## Bnip3 (BCL2/adenovirus E1B 19 kDa protein-interacting protein 3), Mus musculus

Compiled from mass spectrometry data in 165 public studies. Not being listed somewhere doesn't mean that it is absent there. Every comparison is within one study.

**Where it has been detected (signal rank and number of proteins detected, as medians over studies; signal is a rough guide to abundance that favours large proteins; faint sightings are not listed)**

hepatocytes  rank 1100 of 6600 (3 studies, 800 to 2400)
cardiac outflow tract  rank 1200 of 6200 (1 study)
quadriceps muscle  rank 1200 of 4200 (2 studies, 470 to 2000)
muscle-tendon junction  rank 1300 of 3400 (1 study)
soleus muscle  rank 1400 of 4500 (6 studies, 830 to 2100)
skeletal muscle  rank 1700 of 3700 (6 studies, 800 to 2900)
gonadal adipose tissue  rank 2200 of 6400 (1 study)
visceral adipose tissue  rank 2600 of 8700 (1 study)
tibialis anterior muscle  rank 1400 of 2000 (1 study)
pulmonary artery smooth muscle cells  rank 1500 of 2200 (1 study)
gastrocnemius muscle  rank 2000 of 4100 (3 studies, 1600 to 2200)
subcutaneous adipose tissue  rank 3100 of 8700 (1 study)
subcutaneous white adipose tissue  rank 2800 of 7100 (2 studies, 2100 to 3600)
brown adipose tissue  rank 2300 of 4700 (7 studies, 1100 to 3200)
heart  rank 2300 of 4500 (19 studies, middle half 2000 to 2500)
right ventricle  rank 2500 of 5000 (2 studies, 2300 to 2700)
left ventricle  rank 2500 of 4900 (3 studies, 2000 to 2500)
morula  rank 2300 of 4300 (2 studies, 1400 to 3300)
epididymal white adipose tissue  rank 2700 of 5500 (4 studies, 2300 to 2900)
retina  rank 3100 of 7300 (3 studies, 2100 to 4600)
Hepa 1-6 cells  rank 3300 of 7800 (1 study)
liver  rank 2900 of 5700 (37 studies, middle half 2100 to 3600)
cortex  rank 3200 of 6700 (1 study)
heart left ventricle  rank 2700 of 4600 (2 studies, 2200 to 3200)
tendon  rank 2400 of 3600 (1 study)
neural retina  rank 2900 of 5300 (1 study)
Ba/F3 cells  rank 2800 of 4900 (1 study)
hematopoietic progenitor cells  rank 3300 of 6600 (1 study)
blastocyst  rank 2600 of 4000 (2 studies, 1400 to 3800)
MH22a cells  rank 3300 of 6300 (1 study)
cultured hippocampal neurons  rank 2800 of 4400 (1 study)
striatum  rank 3700 of 7200 (4 studies, 3000 to 4700)
diaphragm  rank 3500 of 6100 (1 study)
kidney  rank 3700 of 6600 (8 studies, middle half 3400 to 4400)
brain  rank 3800 of 6900 (11 studies, middle half 2700 to 4200)
immortalized bone marrow-derived macrophages  rank 3000 of 4400 (1 study)
hippocampus  rank 3800 of 6800 (3 studies, 3500 to 4000)
prefrontal cortex  rank 3200 of 5100 (1 study)
gonadal white adipocytes  rank 4000 of 7600 (1 study)
cerebral cortex  rank 3800 of 6600 (5 studies, 1900 to 6000)
kidney tubules  rank 3600 of 6100 (2 studies, 3400 to 3800)
cerebellum  rank 3800 of 6600 (3 studies, 3300 to 4400)
Th17 cells  rank 3700 of 6000 (1 study)
pancreatic cancer cells  rank 4200 of 7100 (1 study)
ML-1 cells  rank 4100 of 7000 (1 study)
T cells  rank 4400 of 7400 (1 study)
RAW264.7 cells  rank 4100 of 6200 (1 study)
hypothalamus  rank 4300 of 6800 (2 studies)
Th2 cells  rank 4400 of 7200 (2 studies, 4300 to 4600)
liver sinusoidal endothelial cells  rank 4200 of 6500 (1 study)
dorsal root ganglion  rank 5000 of 8800 (2 studies, 4900 to 5100)
thalamus  rank 5100 of 8800 (1 study)
adipose tissue  rank 4400 of 6500 (1 study)
hippocampal neurons  rank 5100 of 8000 (1 study)
IMG microglial cells  rank 5200 of 8100 (1 study)
cultured microglia  rank 4900 of 7000 (1 study)
forebrain  rank 5300 of 7600 (1 study)
spinal cord macrophages  rank 5600 of 8400 (1 study)

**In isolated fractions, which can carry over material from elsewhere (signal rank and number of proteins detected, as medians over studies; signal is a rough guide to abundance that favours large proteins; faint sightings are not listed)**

bone marrow, membranes  rank 2200 of 8900 (1 study)
liver, nuclear extract  rank 1900 of 6500 (1 study)
cerebral cortex, synaptosomes  rank 2400 of 8100 (1 study)

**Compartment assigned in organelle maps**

mitochondrion  liver

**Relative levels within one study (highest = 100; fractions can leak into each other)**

left ventricle 100, right ventricle 76, right atrium 29, left atrium 27
subcutaneous white adipose tissue 100, gonadal adipose tissue 87, heart 73, skeletal muscle 66, down to lung 17

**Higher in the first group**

methyl beta-cyclodextrin (24 h) vs vehicle, in membrane fraction of bone marrow cells from INR leukemic mice cultured ex vivo: 1.6-fold (n=3)
24 h starvation vs untreated, in cultured Kras-driven mouse cancer cells (PMXS vector control line): 2.4-fold (n=3)
CD3/CD28 activation for 48 h vs non-stimulated, empty vector, in primary CD4+ T cells from mice transduced with an empty vector: 1.8-fold (n=4)
C. rodentium-attached vs non-attached cells, CRM12 infection at 6 dpi, in EpCAM+ colonic epithelial cells sorted from distal colon of C57BL/6 mice: 1.5-fold (n=3)
LPS (24 h) vs untreated, in wild type cells, in immortalized adult-derived mouse microglial (IMG) cells: 1.8-fold (n=3)
4 weeks vs 1 week of age, in kidney of C57BL/6J mice: 1.9-fold (n=10)
late 2-cell embryo vs late 1-cell embryo, in mouse oocytes and preimplantation embryos: quantified only in late 2-cell (n=3)
DEN-induced tumor vs saline-treated liver, in mitochondria isolated from liver of adult C3H/HeJ mice: 3.3-fold (n=8)
NPLC0393 vs no NPLC0393, both with CCl4, in liver of male C57BL/6 mice: 2.2-fold (n=3)
lanifibranor (30 mg/kg, 21 days) vs vehicle, in liver of female Lal-/- (lysosomal acid lipase-deficient) mice: 3.4-fold (n=4)
osmotic stress (sucrose 450 mosm/L, 24 h) vs control medium, both Bpgm knockdown, in mouse embryonic fibroblast (MEF) cells: 2.9-fold (n=5)
morula vs 8-cell embryo, in mouse oocytes and preimplantation embryos: 2.3-fold (n=3)
anoxia vs normoxia, both in soft collagen matrix, in NIH 3T3 mouse fibroblasts embedded in 3D collagen type I matrices: 5.2-fold (n=3)
anoxia vs normoxia, both in stiff collagen matrix, in NIH 3T3 mouse fibroblasts embedded in 3D collagen type I matrices: 6.1-fold (n=3)
24 h 2D culture of primary hepatocytes vs whole liver, in primary hepatocytes isolated from liver of adult male C57BL/6NTac mice and 2D-cultured vs liver of adult male C57BL/6NTac mice: 3.1-fold (n=8)
IFN-γ and LPS (24 h) vs untreated, in mouse RAW264.7 macrophage cell line: 3.1-fold (n=3, technical repeats)
IL-1β and IL-23 (psoriatic) vs IL-7 alone (homeostatic), in in vitro-expanded IL-17-producing γδ T cells from mouse lymph nodes: 1.5-fold (n=12)

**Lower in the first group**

Usp30 knockout vs wild type, IL-2 maintained, in in vitro activated cytotoxic T lymphocytes from mouse, maintained in IL-2: 1.7-fold (n=4)
Usp30 knockout vs wild type, both restimulated with anti-CD3 for 4.5 h, in in vitro activated cytotoxic T lymphocytes from mouse, maintained in IL-2: 4.7-fold (n=4)
cyclopiazonic acid (36 h) vs untreated, in cranial motor neurons induced from mouse embryonic stem cells: 1.6-fold (n=2)
heterozygous Chchd10 mutant knock-in vs wild type, in heart tissue of mice: 2-fold (n=4)
cardiac-specific Cox10 knockout vs wild type, in heart of young mice: 1.7-fold (n=5)
6-AN/Cys@ZIF-8 (24 h) vs untreated, in mouse Hepa1-6 hepatoma cells: 1.5-fold (n=4)
Pam3CSK4 priming then transfected Kdo2-lipid A vs untreated, in immortalized bone-marrow-derived macrophages from mice: 4.5-fold (n=3)
wild-type Citrobacter rodentium infection vs uninfected, in intestinal epithelial cells isolated from the colon of mice: 1.4-fold (n=2)
hepatocyte Tsc1 knockout vs wild type, in livers of adult female mice after 24 h fasting: 1.4-fold (n=4)
hepatocyte Tsc1 knockout with RagA GTP vs wild type, in livers of adult female mice after 24 h fasting: 1.6-fold (n=4)
liver-specific Lonp1 knockout vs wild type, in liver of mice: 1.9-fold (n=3)
Ndufs4 knockout vs non-targeting control, in allograft tumors of mouse melanoma cells grown in C57BL/6 mice: 2.2-fold (n=4)
tirapazamine-resistant subline (kept in 5 µM tirapazamine) vs parental line, in mouse MH22a hepatoma cells: 1.3-fold (n=3)
Tmed6 knockdown vs control, in mouse MIN6 pancreatic beta-cells: 1.8-fold (n=4)
4-hydroxytamoxifen-induced Wnk1 deletion vs ethanol, in Wnk1 fl/- MLL-AF9 mouse leukaemia cells grown in culture: 1.6-fold (n=4)
postnatal day 5 vs day 2, in oocytes isolated from mouse ovaries: quantified only in P2 (n=6)
Psmb7 knockout vs ROSA control knockout, untreated, in RAW264.7-Dox-Cas9 mouse macrophage cells with Cas9 induced by doxycycline: 1.6-fold (n=3)
Psmb7 knockout vs ROSA control knockout, both stimulated with LPS, in RAW264.7-Dox-Cas9 mouse macrophage cells with Cas9 induced by doxycycline: 1.5-fold (n=3)
Pkp2 conditional knockout vs control, in right ventricle of mice: 1.3-fold (n=5)
4 weeks vs 1 week of age, in spleen of C57BL/6J mice: 1.6-fold (n=10)

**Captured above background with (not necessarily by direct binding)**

Advillin-Cre TurboID vs Cre-negative control, both given biotin water, in streptavidin pull-downs from L3-L5 dorsal root ganglia of adult mice fed biotin water: quantified only in TurboID neurons (n=8)

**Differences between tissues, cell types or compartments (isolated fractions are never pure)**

left atrium vs left ventricle, in heart tissue of mice: 3.6-fold lower (n=3)
liver vs brain, in Mus musculus: 1.5-fold higher (n=2)
lung vs liver, ZT7, in Mus musculus nuclear extract: 4-fold lower (n=3)
lung vs liver, ZT10, in Mus musculus nuclear extract: 7.1-fold lower (n=3)
right atrium vs right ventricle, in heart tissue of mice: 2.7-fold lower (n=3)
tendon vs central muscle, in soleus muscle of mice, dissected into parts: 3-fold lower (n=4)
tendon vs muscle-tendon junction, in soleus muscle of mice, dissected into parts: 3.4-fold lower (n=4)

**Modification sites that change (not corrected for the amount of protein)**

S48 phosphorylation (O55003): chronic insulin vs untreated, both insulin-stimulated, in mouse 3T3-L1 adipocytes differentiated in culture: 1.8-fold higher (n=4)
S52 phosphorylation (O55003): quizartinib (24 h) vs untreated, in mouse Ba/F3 cells expressing FLT3-ITD with the insertion in the tyrosine kinase domain: 4.7-fold higher (n=4)
S55 phosphorylation (O55003): dexamethasone vs untreated, both insulin-stimulated, in mouse 3T3-L1 adipocytes differentiated in culture: 2.2-fold higher (n=4)
S55 phosphorylation (O55003): 32 °C vs 37 °C, both in 350 mOsm/l medium, in quiescent primary lung fibroblasts from mice, grown to confluence in culture: 1.5-fold higher (n=2)
S56 phosphorylation (O55003): dexamethasone vs untreated, both insulin-stimulated, in mouse 3T3-L1 adipocytes differentiated in culture: 2-fold higher (n=4)
S60 phosphorylation (O55003): dexamethasone vs untreated, both insulin-stimulated, in mouse 3T3-L1 adipocytes differentiated in culture: 2-fold higher (n=4)
S60 phosphorylation (O55003): JAK2 V617F vs wild-type JAK2, both untreated, in mouse Ba/F3 pro-B cells expressing JAK2: 3.6-fold lower (n=4)
S60 phosphorylation (O55003): EPO vs untreated, wild-type JAK2, in mouse Ba/F3 pro-B cells expressing JAK2: 6.3-fold lower (n=4)
S60 phosphorylation (O55003): TrkC D240A;D242A knock-in vs wild type, in cortex of 4-6 week-old mice: 1.7-fold lower (n=4)
S60 and/or T66 phosphorylation (O55003): long-acting glucagon analogue vs vehicle, chow diet, in liver of mice: 2.7-fold lower (n=4)
S60+T66 phosphorylation (O55003): TrkC D240A;D242A knock-in vs wild type, in cortex of 4-6 week-old mice: 1.5-fold lower (n=4)
S79 phosphorylation (O55003): chronic insulin vs untreated, both insulin-stimulated, in mouse 3T3-L1 adipocytes differentiated in culture: 1.9-fold higher (n=4)
S79 phosphorylation (O55003): JAK2 V617F vs wild-type JAK2, both untreated, in mouse Ba/F3 pro-B cells expressing JAK2: 2-fold lower (n=4)
S79 phosphorylation (O55003): Ybx1 shRNA knockdown vs non-targeting shRNA, in mouse Ba/F3 pro-B cells expressing JAK2 V617F: 1.9-fold lower (n=4)
S79 phosphorylation (O55003): long-acting glucagon analogue vs vehicle, chow diet, in liver of mice: 2.3-fold lower (n=4)
S79 phosphorylation (O55003): 450 mOsm/l medium vs 350 mOsm/l control, both at 37 °C, in quiescent primary lung fibroblasts from mice, grown to confluence in culture: 1.3-fold lower (n=2)
S79 phosphorylation (O55003): 32 °C vs 37 °C, both in 350 mOsm/l medium, in quiescent primary lung fibroblasts from mice, grown to confluence in culture: 1.4-fold lower (n=2)
S85 phosphorylation (O55003): chronic insulin vs untreated, both insulin-stimulated, in mouse 3T3-L1 adipocytes differentiated in culture: 1.9-fold higher (n=4)
S85 phosphorylation (O55003): dexamethasone vs untreated, both insulin-stimulated, in mouse 3T3-L1 adipocytes differentiated in culture: 2.2-fold higher (n=4)
S85 phosphorylation (O55003): dexamethasone vs untreated, both unstimulated, in mouse 3T3-L1 adipocytes differentiated in culture: 2-fold higher (n=4)
S85 phosphorylation (UID75248): 1 Gy X-rays vs unirradiated, 5 min after irradiation, in mouse IB10 embryonic stem cells: 2.5-fold lower (n=6)
S85 phosphorylation (UID75248): 0.1 Gy X-rays vs unirradiated, 0.5 h after irradiation, in mouse IB10 embryonic stem cells: 2.1-fold higher (n=6)
S85 phosphorylation (UID75248): 1 Gy X-rays vs unirradiated, 4 h after irradiation, in mouse IB10 embryonic stem cells: 1.6-fold higher (n=6)
S85 phosphorylation (O55003): hepatocyte Lkb1 knockout vs wild type, fasted, in liver of adult male fasted mice with inducible hepatocyte-specific Lkb1 deletion or Cre-negative Lkb1 flox littermate controls: quantified only in WT fasted (n=4)
S85 phosphorylation (O55003): long-acting glucagon analogue vs vehicle, chow diet, in liver of mice: 1.6-fold lower (n=4)
S88 phosphorylation (O55003): chronic insulin vs untreated, both insulin-stimulated, in mouse 3T3-L1 adipocytes differentiated in culture: 1.9-fold higher (n=4)
S88 phosphorylation (O55003): dexamethasone vs untreated, both insulin-stimulated, in mouse 3T3-L1 adipocytes differentiated in culture: 1.9-fold higher (n=4)
S88 phosphorylation (O55003): dexamethasone vs untreated, both unstimulated, in mouse 3T3-L1 adipocytes differentiated in culture: 1.9-fold higher (n=4)
S88 phosphorylation (O55003): Ybx1 shRNA knockdown vs non-targeting shRNA, in mouse Ba/F3 pro-B cells expressing JAK2 V617F: 1.6-fold lower (n=4)
S88 phosphorylation (UID75249): 1 Gy X-rays vs unirradiated, 5 min after irradiation, in mouse IB10 embryonic stem cells: 2.5-fold lower (n=6)
S88 phosphorylation (UID75249): 0.1 Gy X-rays vs unirradiated, 0.5 h after irradiation, in mouse IB10 embryonic stem cells: 2-fold higher (n=6)
S88 phosphorylation (UID75249): 0.1 Gy X-rays vs unirradiated, 4 h after irradiation, in mouse IB10 embryonic stem cells: 1.8-fold higher (n=6)
S88 phosphorylation (UID75249): 1 Gy X-rays vs unirradiated, 4 h after irradiation, in mouse IB10 embryonic stem cells: 1.6-fold higher (n=6)
S88 phosphorylation (O55003): full-length Fgfr2 overexpression vs GFP, in mouse NMuMG mammary epithelial cells stably expressing the indicated construct: 1.6-fold higher (n=4)
S88 phosphorylation (O55003): Fgfr2 lacking exon 18 fused to Bicc1 vs full-length Fgfr2 fused to Bicc1, in mouse NMuMG mammary epithelial cells stably expressing the indicated construct: 2.2-fold higher (n=3)
T66 phosphorylation (O55003): dexamethasone vs untreated, both insulin-stimulated, in mouse 3T3-L1 adipocytes differentiated in culture: 1.6-fold higher (n=4)
T66 phosphorylation (O55003): ruxolitinib and EPO vs EPO alone, wild-type JAK2, in mouse Ba/F3 pro-B cells expressing JAK2: 1.6-fold higher (n=4)
T66 phosphorylation (O55003): Ybx1 shRNA knockdown vs non-targeting shRNA, in mouse Ba/F3 pro-B cells expressing JAK2 V617F: 2.7-fold lower (n=4)
T66 phosphorylation (O55003): hepatocyte Lkb1 knockout vs wild type, fasted, in liver of adult male fasted mice with inducible hepatocyte-specific Lkb1 deletion or Cre-negative Lkb1 flox littermate controls: quantified only in WT fasted (n=4)
T66 phosphorylation (O55003): 450 mOsm/l medium vs 350 mOsm/l control, both at 37 °C, in quiescent primary lung fibroblasts from mice, grown to confluence in culture: 1.4-fold lower (n=2)
T66 phosphorylation (O55003): 32 °C vs 37 °C, both in 350 mOsm/l medium, in quiescent primary lung fibroblasts from mice, grown to confluence in culture: 1.4-fold higher (n=2)
T70 phosphorylation (O55003): TNF vs untreated, both insulin-stimulated, in mouse 3T3-L1 adipocytes differentiated in culture: 1.8-fold lower (n=4)
T86 phosphorylation (O55003): dexamethasone vs untreated, both unstimulated, in mouse 3T3-L1 adipocytes differentiated in culture: 1.9-fold higher (n=4)
T86 phosphorylation (O55003): 4OHT induction of cRAF-ErT2 (2 h) vs non-induced, both with DMSO, in Erk1-knockout, Erk2-null mouse embryonic stem cells expressing analogue-sensitive Erk2 Q103A and inducible cRAF-ErT2: 1.4-fold lower (n=3)
T86 phosphorylation (UID128547): 0.1 Gy X-rays vs unirradiated, 0.5 h after irradiation, in mouse IB10 embryonic stem cells: 1.9-fold higher (n=6)